# Os05g0562300, 'putative heat shock protein, hsp40 in Oryza sativa

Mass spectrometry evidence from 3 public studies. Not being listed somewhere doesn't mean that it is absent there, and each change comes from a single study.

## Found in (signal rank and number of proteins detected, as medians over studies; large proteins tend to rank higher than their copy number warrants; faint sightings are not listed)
seed: no. 2800 of 6000 (1 study)
shoot (Oryza sativa with Rhizoctonia solani): no. 2900 of 4300 (1 study)
shoot: no. 3000 of 4300 (1 study)
leaf: no. 4800 of 7500 (1 study)

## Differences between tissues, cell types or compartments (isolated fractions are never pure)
seed vs leaf — Oryza sativa — 4.6-fold higher (n=3)